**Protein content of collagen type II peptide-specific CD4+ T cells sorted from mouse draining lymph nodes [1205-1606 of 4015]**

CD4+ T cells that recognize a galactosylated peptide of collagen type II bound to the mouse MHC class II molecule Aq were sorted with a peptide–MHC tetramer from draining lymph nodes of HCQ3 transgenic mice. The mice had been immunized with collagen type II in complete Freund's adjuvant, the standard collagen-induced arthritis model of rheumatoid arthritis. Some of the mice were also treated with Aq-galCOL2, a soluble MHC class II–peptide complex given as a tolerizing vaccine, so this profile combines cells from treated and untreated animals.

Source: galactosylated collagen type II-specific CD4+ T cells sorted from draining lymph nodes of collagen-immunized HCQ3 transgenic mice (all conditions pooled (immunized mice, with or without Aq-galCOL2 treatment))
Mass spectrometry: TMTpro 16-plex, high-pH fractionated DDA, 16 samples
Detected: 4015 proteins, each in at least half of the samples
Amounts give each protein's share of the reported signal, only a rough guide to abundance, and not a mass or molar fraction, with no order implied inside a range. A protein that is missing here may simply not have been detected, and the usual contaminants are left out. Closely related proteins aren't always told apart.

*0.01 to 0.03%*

Abcf1
Abi1
Actr1a
Add1
Adi1
Agk
Ahctf1
Aimp2
Ak3
Aldh1b1
Ankfy1
Anxa4
Apaf1
Apmap
Arf5
Arg1
Arhgap15
Arid1a
Arl8a
Armc10
Arrb2
Ash2l
Atad3a
Atl3
Atp5f1d
Bax
Bcap31
Bcl11b
Bin1
Bpnt1
Brix1
Btf3
Calu
Capza2
Casp6
Cast
Cbfb
Cbl
Cbx5
Ccdc47
Cd3g
Chd2
Cherp
Chmp1a
Chmp4b
Chtop
Ciapin1
Cirbp
Clip1
Copg1
Cops6
Cops8
Cox7a2
Cpox
Cpsf1
Cpsf2
Cpt1a
Crnkl1
Crot
Cstf1
Ctsa
Ctsz
Cul3
Czib
Dcun1d1
Ddx18
Ddx47
Dennd4b
Denr
Dffa
Dnajc2
Dnm1l
Dpf2
Dpm1
Dpp4
Drg2
Dtymk
Dync1li1
Ech1
Eci1
Efl1
Eif4g2
Eloa
Elp1
Emb
Emg1
Esyt2
Exosc6
FAM120A
Fam76b
Farsa
Fdxr
Fip1l1
Frg1
Fyn
Gabpa
Gak
Gar1
Gbp9
Ggps1
Glg1
Gna13
Gng2
Gpx1
Grpel1
Gss
Gusb
H3-3a/H3-5
Hdgf
Hdgfl2
Hdhd5
Hmgcl
Hpf1
Hsd17b10
Iars2
Ifit1
Ighv1-72/Ighv1-62-3
Ilf2
Inpp1
Inpp5b
Isg15
Kif2a
Lck
Lig1
Lipa
Lman2
Lsm14a
Lsm6
Lsm7
Lypla2
M6pr
Mad1l1
Magt1
Manf
Map4k1
Mat2b
Mcts1
Mdn1
Mecp2
Metap2
Myg1
Naga
Nap1l4
Nat10
Ncoa5
Ndufa10
Ndufb7
Ndufs3
Nfs1
Nif3l1
Nipbl
Nipsnap1
Nme1
Nrdc
Nt5c3a
Nucks1
Nup188
Paf1
Pcca
Pcmt1
Pcnp
Pdcd6
Pepd
Pik3r1
Pin4
Pip4k2a
Pitpnm1
Plpbp
Pnpt1
Polr2g
Ppat
Ppig
Ppil2
Ppp5c
Ppp6r3
Pqbp1
Prkca
Prkcq
Prps2
Prpsap2
Pstpip1
Ptgr3
Ptpn2
Pum3
Pycard
Q9D937, Uncharacterized protein C11orf98 homolog
Rab14
Rab2a/Rab2b
Rab4b
Rab6a
Rab8b
Rad50
Rbm15
Rbm28
Rbmx
Rela
Rer1
Rexo2
Riox1
Rnaseh2a
Rnmt
Rnps1
Rpl22
Rpl36
Rpl36a
Rpl38
Rpl9
Rplp2
Rps20
RtcA
Rtf1
Safb2
Sart1
Scfd1
Sec11c
Sec22b
Sec23b
Sec23ip
Sec62
Seh1l
Senp7
Serpinb6
Serpinf1
Sfxn3
Sipa1
Slc25a24
Slfn5
Smarca2
Spcs2
Srpra
Srsf11
Srsf3
Srsf6
Stim1
Stk26
Stt3a
Surf6
Syne3
Tbcd
Tecr
Tfip11
Thyn1
Timm13
Tm9sf3
Tmx3
Tnfaip8
Top2a
Tra2a
Traf3ip3
Tsnax
Tuba1a/Tuba3a
Tubb5
Ube2d2/Ube2d3
Ubqln1
Ubr4
Ufl1
Unc13d
Uso1
Utp15
Vps26b
Vps4b
Vps52
Vsir
Wasf2
Xab2
Xrn1
Ywhah
Zbp1
Zranb2
Zyx

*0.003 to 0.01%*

Abcf2
Acy1
Acyp1
Adrm1
Akna
Ap3b1
Arfgap2
Arhgap30
Asap1
Asrgl1
Atp6v1a
Atp6v1c1
Bcas2
Bod1l
Capn2
Casp3
Ccdc12
Cd44
Cd48
Cdk13
Chmp2a
Ciao1
Cnp
Cops3
Cpsf3
Csnk2b
Cul5
Cyth1
Dbt
Dhrs4
Dnajc11
Dynll1
Eif5b
Elf1
Eps15l1
Ethe1
Faah
Fdps
Fkbp15
Fxr1
Galt
Gnb1
Gstt2
Gtf2b
H2ac21
Hectd1
Hspa14
IntS13
Ist1
Isy1
Iws1
Lamp1
Man2a1
Maz
Mrpl3
Mrto4
Mthfs
Napa
Napg
Nat2
Ndufa8
Ndufab1
Ndufb5
Ndufs5
Ndufs6
Ndufv2
Nipsnap3b
Nmt1
Nup160
Nup88
P10404, MLV-related proviral Env polyprotein
Pacsin2
Pafah1b3
Pdcd11
Pdhx
Pdxk
Pfdn1
Pgam5
Phf3
Pik3cd
Pkp1
Pld3
Plekho2
Polb
Poldip3
Ppih
Ppp1r10
Psmd4
Ptpn7
Pxn
Pycr2
Ranbp3
Ripor2
Rnaset2b/Rnaset2a
Rnf20
Rplp1
Rprd1b
Rrp1
Scamp3
Sdr39u1
Sec13
Selenoh
Serpinb9
Skap1
Skic8
Skp1
Smndc1
Snrpd3
Snu13
Snx6
Sp1
Srp14
Stag1
Stk38
Sypl1
Taok3
Tbc1d10c
Thoc1
Tma7
Tmlhe
Tomm40
Tpm1
Trmt6
Ube2l3
Uchl5
Ugp2
Utrn
Vps25
Vps36
Wdr3
Wdr5
Ythdf3